## SM 33:2

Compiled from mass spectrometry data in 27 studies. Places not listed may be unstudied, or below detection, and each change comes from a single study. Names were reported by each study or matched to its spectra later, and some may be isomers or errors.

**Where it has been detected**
blood plasma (Homo sapiens); 10 studies
blood serum (Homo sapiens); 4 studies
sciatic nerve (Mus musculus); 3 studies
Huh-7 Lok cells (Homo sapiens); 2 studies
kidney (Mus musculus); 2 studies
blood plasma (Mus musculus); 2 studies
eggs (Aedes albopictus); 1 study
Huh7 cells (Homo sapiens); 1 study
subcutaneous adipose tissue (Homo sapiens); 1 study
skeletal muscle (Homo sapiens); 1 study
muscle (Homo sapiens); 1 study
umbilical cord blood plasma (Homo sapiens); 1 study
cord blood plasma (Homo sapiens); 1 study
Hep3B cells (Homo sapiens); 1 study
retina (Mus musculus); 1 study
liver (Mus musculus); 1 study
dorsal root ganglion (Mus musculus); 1 study
macrophages (Mus musculus); 1 study
blood plasma (Rattus norvegicus); 1 study
supraspinatus muscle (Rattus norvegicus); 1 study
colon (Rattus norvegicus); 1 study
intestinal neoplasm (Rattus norvegicus); 1 study

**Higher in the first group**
high-fat diet vs control diet, at 16 weeks, in blood plasma of male C57BL/6 mice: 1.6× (n=10)

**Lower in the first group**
diet reversal to 10% fat vs continued high-fat diet, at 24 weeks, in blood plasma of male C57BL/6 mice: 2.1× (n=8)